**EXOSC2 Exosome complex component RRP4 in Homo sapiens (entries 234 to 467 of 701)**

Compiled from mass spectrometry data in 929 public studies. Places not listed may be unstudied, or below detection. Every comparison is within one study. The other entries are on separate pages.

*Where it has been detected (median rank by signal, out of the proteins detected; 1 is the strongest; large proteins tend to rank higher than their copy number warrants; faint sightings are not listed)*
• PeTa cells; no. 1800 of 3700 (1 study)
• SK-N-SH cells; no. 1700 of 3300 (1 study)
• neurons; no. 2300 of 5800 (1 study)
• Capan-2 cells; no. 2100 of 4900 (1 study)
• TEX cells; no. 2500 of 6800 (1 study)
• Panc-1 cells; no. 2500 of 6600 (5 studies, 1900 to 3500)
• hematopoietic stem cells; no. 1800 of 3500 (1 study)
• RD cells (Homo sapiens with Enterovirus A71); no. 1600 of 2600 (1 study)
• OVCAR-3 cells; no. 2900 of 8700 (2 studies, 2800 to 3000)
• WaGa cells (Homo sapiens with Merkel cell polyomavirus); no. 2000 of 4200 (1 study)
• enteroids; no. 2400 of 6300 (1 study)
• Calu-3 cells (Homo sapiens with Severe acute respiratory syndrome coronavirus 2); no. 2700 of 7400 (4 studies, 2200 to 3600)
• A431/CCKBR cells; no. 1800 of 3500 (1 study)
• MRC-5 cells; no. 1800 of 3500 (1 study)
• ACH-3P cells; no. 1600 of 2600 (1 study)
• Flp-In T-REx 293 cells; no. 2800 of 8300 (1 study)
• skeletal muscle fibers; no. 1800 of 3200 (1 study)
• A549-ACE2 cells; no. 2300 of 5700 (3 studies, 2200 to 2900)
• liver metastasis; no. 2600 of 7000 (1 study)
• gastric cancer cell lines; no. 2700 of 7500 (1 study)
• iPSC-derived midbrain progenitor cells; no. 2600 of 6700 (1 study)
• WPMY-1 cells; no. 1700 of 3100 (1 study)
• SKOV3-IP1 cells; no. 2500 of 6300 (1 study)
• SK-N-BE(2) cells (Homo sapiens with Human alphaherpesvirus 3); no. 2300 of 5600 (1 study)
• placenta barrier model; no. 2600 of 7000 (1 study)
• ALL-SIL cells; no. 1800 of 3300 (1 study)
• colon organoids; no. 2300 of 5400 (2 studies, 2200 to 2500)
• NCI-H2030 cells; no. 2400 of 5600 (2 studies, 1700 to 3000)
• OVCAR-8 cells; no. 2500 of 6000 (3 studies, 1200 to 3100)
• CD34+ hematopoietic stem/progenitor cells; no. 2700 of 7000 (1 study)
• germinal vesicle oocytes; no. 2500 of 6000 (1 study)
• Ramos cells; no. 2100 of 4500 (5 studies, 1500 to 2700)
• PNT1A cells; no. 2300 of 5300 (1 study)
• cardiac organoids; no. 2300 of 5200 (2 studies, 1800 to 2800)
• pancreatic stellate cells; no. 2100 of 4200 (1 study)
• MCF7-TR cells; no. 1800 of 3100 (1 study)
• CCRF-CEM cells; no. 1900 of 3600 (1 study)
• KG-1 cells; no. 2500 of 6000 (1 study)
• A549 cells (Homo sapiens with Influenza B virus); no. 2300 of 5300 (1 study)
• colorectal cancer organoids; no. 2500 of 6200 (3 studies, 1700 to 2800)
• HEK293T cells (Homo sapiens with Severe acute respiratory syndrome coronavirus 2); no. 2300 of 5200 (1 study)
• RH36 cells; no. 2100 of 4300 (1 study)
• melanoma; no. 2800 of 7300 (3 studies, 930 to 3400)
• transplanted colon organoids; no. 2200 of 4700 (1 study)
• SK-N-SH cells (Homo sapiens with Japanese encephalitis virus); no. 1800 of 3200 (1 study)
• hTERT RPE-1 cells; no. 2900 of 7800 (2 studies, 2000 to 3700)
• mammary epithelial and breast cancer cell lines; no. 2100 of 4300 (1 study)
• MCF-7 cells; no. 2300 of 4800 (28 studies, middle half 1600 to 2600)
• MDA-MB-468 cells; no. 2500 of 6200 (4 studies, 1700 to 3600)
• gingival fibroblasts (Homo sapiens with Human alphaherpesvirus 1); no. 2300 of 5200 (1 study)
• glioblastoma stem cells; no. 1900 of 3400 (1 study)
• low-grade serous ovarian cancer cells; no. 1900 of 3400 (1 study)
• U937 cells; no. 2400 of 5400 (6 studies, 2200 to 3900)
• chronic lymphocytic leukemia cells; no. 2000 of 3800 (3 studies, 1300 to 2200)
• bladder cancer cell lines; no. 2300 of 4900 (1 study)
• KM12L4a cells; no. 2500 of 5600 (1 study)
• A549 cells (Homo sapiens with Severe acute respiratory syndrome coronavirus 2); no. 2100 of 4100 (4 studies, 1600 to 3400)
• A549-ACE2 cells (Homo sapiens with Severe acute respiratory syndrome coronavirus 2); no. 2500 of 5700 (3 studies, 2300 to 2900)
• lentoid bodies; no. 3100 of 8700 (1 study)
• coronary artery endothelial cells; no. 2300 of 4800 (2 studies, 1500 to 3000)
• H4 cells; no. 2300 of 5100 (1 study)
• OCI-AML3 cells; no. 2200 of 4300 (3 studies, 2000 to 3100)
• N/TERT keratinocytes; no. 2300 of 4700 (1 study)
• SCC13 cells; no. 2200 of 4400 (1 study)
• lung; no. 3100 of 8800 (3 studies, 2800 to 4200)
• Panc 10.05 cells; no. 2400 of 5500 (1 study)
• U251 cells; no. 2400 of 5400 (3 studies, 1900 to 2500)
• PC-3 and PC-3M cells; no. 1700 of 2600 (1 study)
• blastocyst; no. 2500 of 5800 (1 study)
• choroid plexus organoids; no. 2600 of 6300 (1 study)
• HL-60 cells; no. 2100 of 3800 (5 studies, 1200 to 3200)
• OCI-AML5 cells; no. 2600 of 5900 (1 study)
• cultured breast cell line; no. 2800 of 6900 (1 study)
• hepatocyte-like cells; no. 1900 of 3300 (1 study)
• cancer-associated fibroblasts; no. 2700 of 6700 (2 studies, 2700 to 2800)
• SK-OV-3 cells; no. 2300 of 4900 (2 studies, 2100 to 2600)
• NT2-D1 cells; no. 2300 of 4800 (1 study)
• ECRF24 cells; no. 1900 of 3300 (1 study)
• RC-K8 cells; no. 3000 of 7800 (1 study)
• keratinocytes; no. 2200 of 4200 (5 studies, 2100 to 3400)
• BT12 cells; no. 1600 of 2400 (1 study)
• A549-hACE2 cells; no. 2800 of 6700 (1 study)
• HUVEC; no. 2900 of 7500 (4 studies, 1900 to 3900)
• HPB-ALL cells; no. 1900 of 3200 (1 study)
• HK-2 cells; no. 2300 of 4600 (2 studies, 2300 to 2400)
• P12-ICHIKAWA cells; no. 2000 of 3300 (1 study)
• A549-hACE2 cells (Homo sapiens with Severe acute respiratory syndrome coronavirus 2); no. 2800 of 6700 (1 study)
• CD4+ CAR-T cells; no. 2400 of 5100 (1 study)
• NCI-H1650 cells; no. 2000 of 3300 (1 study)
• pericytes; no. 2800 of 6500 (1 study)
• umbilical vein endothelial cells; no. 2600 of 5600 (4 studies, 1600 to 3300)
• PC-3 cells; no. 2800 of 6600 (8 studies, middle half 1800 to 3300)
• liver sinusoidal endothelial cells; no. 2900 of 6800 (1 study)
• SNU-C5 cells (Homo sapiens with Escherichia coli); no. 3300 of 9100 (1 study)
• stratum corneum; no. 2100 of 3500 (1 study)
• granulosa cells; no. 2600 of 5700 (1 study)
• colon; no. 2300 of 4300 (2 studies, 1100 to 3400)
• HFFF-TERT fibroblasts (Homo sapiens with Vaccinia virus); no. 2900 of 6900 (2 studies, 2700 to 3100)
• BT-549 cells; no. 2900 of 7000 (3 studies, 1600 to 3000)
• SIG-M5 cells; no. 2700 of 5800 (1 study)
• exocrine pancreas; no. 2900 of 6700 (1 study)
• H1944 cells; no. 1800 of 2700 (1 study)
• diffuse intrinsic pontine glioma cells; no. 2000 of 3300 (1 study)
• PEO1 cells; no. 2800 of 6300 (1 study)
• Patu-T cells; no. 1800 of 2800 (1 study)
• ARPE-19 cells; no. 2900 of 6600 (2 studies, 2800 to 2900)
• microglia; no. 3000 of 7200 (1 study)
• SK-HEP-1 cells; no. 2100 of 3600 (1 study)
• HMEC-1 cells; no. 2000 of 3300 (1 study)
• HaCaT cells (Homo sapiens with Human alphaherpesvirus 1); no. 2900 of 6600 (1 study)
• HLE-B3 cells; no. 2400 of 4600 (1 study)
• Mast97 cells; no. 3300 of 8700 (1 study)
• SK-MEL-28 cells; no. 3700 of 11000 (1 study)
• stem cell-derived cerebral organoids; no. 2600 of 5600 (1 study)
• adipose-derived stem cells; no. 2000 of 3100 (1 study)
• HFFF-TERT fibroblasts; no. 3000 of 6900 (2 studies, 2700 to 3200)
• prostate tumor orthograft (Homo sapiens with Mus musculus); no. 1900 of 3000 (1 study)
• NB4 cells; no. 2500 of 4900 (2 studies, 2200 to 2800)
• T cells; no. 2300 of 4200 (6 studies, 1900 to 3600)
• SD-1 cells; no. 2700 of 5700 (1 study)
• iPSC-derived neurons; no. 2900 of 6800 (6 studies, 1100 to 3800)
• KG-1a cells; no. 2800 of 6000 (1 study)
• SNU-C5 cells; no. 3200 of 8000 (1 study)
• HFF-1 cells; no. 2600 of 5400 (3 studies, 2500 to 3600)
• trophectoderm stem cells; no. 2000 of 3000 (1 study)
• iPSC-derived astrocytes (Homo sapiens with JC polyomavirus); no. 3100 of 7600 (1 study)
• VCaP cells; no. 2800 of 6300 (2 studies, 2700 to 3000)
• DKFZ-BT40 cells; no. 2700 of 5600 (1 study)
• C-28/I2 cells; no. 2200 of 3800 (1 study)
• KARPAS-45 cells; no. 2100 of 3400 (1 study)
• HaCaT cells; no. 2600 of 5300 (6 studies, 920 to 3600)
• RERF-LC-KJ cells; no. 2100 of 3300 (1 study)
• NALM-6 cells; no. 3300 of 8100 (1 study)
• TIG-3 cells; no. 3000 of 6700 (1 study)
• SKM-1 cells; no. 2800 of 6000 (1 study)
• HUVEC-CS cells; no. 2800 of 5900 (1 study)
• colorectal adenoma; no. 2600 of 5200 (2 studies, 2500 to 2800)
• SNU-387 cells; no. 2900 of 6300 (2 studies, 2500 to 3400)
• Hs 578T cells; no. 2800 of 5600 (2 studies, 1900 to 3600)
• head and neck squamous cell carcinoma tumor; no. 3600 of 9200 (1 study)
• dermal lymphatic endothelial cells; no. 2500 of 4600 (1 study)
• 2102Ep cells; no. 2100 of 3200 (1 study)
• patient-derived glioblastoma cells; no. 2400 of 4100 (1 study)
• RPE1 cells; no. 2500 of 4600 (3 studies, 2000 to 2700)
• differentiated neural progenitor cells; no. 2900 of 5900 (1 study)
• LOUCY cells; no. 2300 of 3600 (1 study)
• peripheral blood leukocytes; no. 2400 of 4100 (1 study)
• pancreatic islets; no. 3100 of 6900 (1 study)
• DKFZ-BT66 cells; no. 2800 of 5700 (1 study)
• T2 cells; no. 2600 of 4700 (1 study)
• MOLT-16 cells; no. 2200 of 3400 (1 study)
• GAMG cells; no. 3200 of 7000 (2 studies, 3000 to 3300)
• THP-1 macrophages; no. 2800 of 5500 (5 studies, 2500 to 3900)
• PLB-985 cells; no. 2900 of 5900 (1 study)
• pancreas; no. 3000 of 6300 (2 studies, 2500 to 3500)
• MUTZ-3 cells; no. 2500 of 4200 (1 study)
• SK-BR-3 cells; no. 2900 of 5700 (2 studies, 2000 to 3700)
• NCI-H838 cells; no. 2100 of 3100 (1 study)
• skin fibroblasts; no. 3100 of 6800 (2 studies, 3100 to 3200)
• A549-ACE2 cells (Homo sapiens with Severe acute respiratory syndrome-related coronavirus); no. 2900 of 5700 (1 study)
• MAST109 cells; no. 3600 of 8700 (1 study)
• COR-L24 cells; no. 3500 of 8500 (1 study)
• CD4+CCR6+ T cells; no. 2700 of 5000 (1 study)
• Expi293F cells; no. 2200 of 3400 (1 study)
• urothelial tumoroids; no. 2400 of 3800 (1 study)
• cholangiocytes; no. 3300 of 7500 (1 study)
• low-grade serous ovarian carcinoma cell lines; no. 2900 of 5500 (1 study)
• intestinal epithelial cell monolayers; no. 2900 of 5500 (1 study)
• ACHN cells; no. 2300 of 3400 (1 study)
• glioblastoma primary cells; no. 2200 of 3200 (1 study)
• KMS-34 cells; no. 2600 of 4700 (1 study)
• breast; no. 3200 of 6600 (2 studies, 2200 to 4100)
• organotypic epidermis; no. 3200 of 6700 (1 study)
• HFFF-TERT fibroblasts (Homo sapiens with human cytomegalovirus); no. 3000 of 5800 (1 study)
• glioblastoma cells; no. 3200 of 6800 (4 studies, 1300 to 4100)
• brain microvascular endothelial cells; no. 2600 of 4500 (4 studies, 2100 to 2800)
• SeAx cells; no. 2300 of 3500 (1 study)
• HFF-1 cells (Homo sapiens with Human betaherpesvirus 5); no. 2800 of 5100 (1 study)
• SK-MEL-239 cells; no. 2700 of 4700 (1 study)
• SET-2 cells; no. 3000 of 5900 (1 study)
• pericytes (Homo sapiens with Human immunodeficiency virus 1 with Severe acute respiratory syndrome coronavirus 2); no. 3200 of 6500 (1 study)
• dentate gyrus; no. 2700 of 4900 (1 study)
• OVSAHO cells; no. 2800 of 5000 (1 study)
• skin organoid epidermis; no. 3300 of 7100 (1 study)
• BT-20 cells; no. 3100 of 6000 (2 studies, 2300 to 3800)
• bone marrow stromal stem cells; no. 2400 of 3700 (1 study)
• NIH:OVCAR-3 cells; no. 2800 of 4900 (1 study)
• epidermis of skin equivalent; no. 2400 of 3700 (1 study)
• HEL92.1.7 cells; no. 3000 of 5800 (1 study)
• intermediate monocytes; no. 2500 of 4100 (1 study)
• fibroblasts (Homo sapiens with Human betaherpesvirus 5); no. 3300 of 6900 (1 study)
• Caki-1 cells; no. 2300 of 3400 (1 study)
• neutrophils; no. 2500 of 3900 (2 studies, 1800 to 3200)
• skull; no. 2600 of 4200 (2 studies, 1800 to 3400)
• EOL-1 cells; no. 3100 of 5900 (1 study)
• embryoid bodies; no. 3400 of 7200 (1 study)
• pericytes (Homo sapiens with Severe acute respiratory syndrome coronavirus 2); no. 3200 of 6500 (1 study)
• HCT-15 cells; no. 2900 of 5400 (1 study)
• iPSC-derived macrophages; no. 3400 of 7200 (2 studies, 3100 to 3700)
• QH cells; no. 2400 of 3500 (1 study)
• GP2d cells; no. 3200 of 6200 (1 study)
• dermal fibroblasts; no. 3100 of 5800 (6 studies, 1900 to 3700)
• blood neutrophils; no. 2900 of 5000 (1 study)
• giant cell tumor of bone cells; no. 3400 of 7000 (1 study)
• KCNR cells; no. 3800 of 8700 (1 study)
• proximal tubular epithelial cells; no. 3300 of 6400 (1 study)
• bone marrow mesenchymal progenitor cells; no. 2400 of 3500 (1 study)
• kidney tubular epithelial cells; no. 3900 of 9200 (1 study)
• WM239A cells; no. 3500 of 7200 (1 study)
• jejunal mucosa; no. 3300 of 6400 (1 study)
• monocyte-derived macrophages; no. 3100 of 5800 (3 studies, 2200 to 3600)
• KURAMOCHI cells; no. 2900 of 5100 (1 study)
• EBC-1 cells; no. 3500 of 7100 (1 study)
• Mono-Mac-6 cells; no. 3200 of 6000 (1 study)
• Burkitt lymphoma tumor; no. 2900 of 4900 (1 study)
• prostate cancer organoids; no. 3500 of 7100 (1 study)
• breast tumor; no. 2800 of 4600 (3 studies, 2000 to 3100)
• luminal progenitor cells; no. 3200 of 5800 (1 study)
• colon mucosa; no. 2900 of 4900 (1 study)
• OCI-Ly1 cells; no. 3700 of 7900 (1 study)
• osteosarcoma cells; no. 3500 of 7100 (1 study)
• astrocytes; no. 2600 of 4000 (2 studies, 1700 to 3600)
• meibomian gland carcinoma cells; no. 2600 of 3800 (1 study)
• 2-cell embryo; no. 3300 of 6100 (1 study)
• JJN-3 cells; no. 3900 of 8400 (1 study)
• Ishikawa cells; no. 3100 of 5400 (2 studies, 2500 to 3700)
• ML-2 cells; no. 3200 of 5800 (1 study)
• NCI-H929 cells; no. 3900 of 8500 (1 study)
• liver; no. 3400 of 6500 (2 studies, 2500 to 4400)
• HCCLM3 cells; no. 3300 of 5800 (1 study)
• stem cell-derived islets; no. 2900 of 4700 (1 study)
• fibroblasts; no. 3700 of 7300 (3 studies, 1100 to 5100)
• TT cells; no. 3900 of 8100 (1 study)
• iPSC-derived neuronal cells; no. 3800 of 7600 (1 study)